== RPS6KA1 – Ribosomal protein S6 kinase, Bos taurus ==

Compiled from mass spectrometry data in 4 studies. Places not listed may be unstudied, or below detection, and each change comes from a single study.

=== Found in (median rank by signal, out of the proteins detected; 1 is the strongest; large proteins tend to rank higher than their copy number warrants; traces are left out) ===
kidney | no. 2400 of 5200 (1 study)
blastocyst | no. 1600 of 2300 (1 study)
anterior pituitary | no. 2100 of 3800 (1 study)
arcuate nucleus | no. 2900 of 4300 (1 study)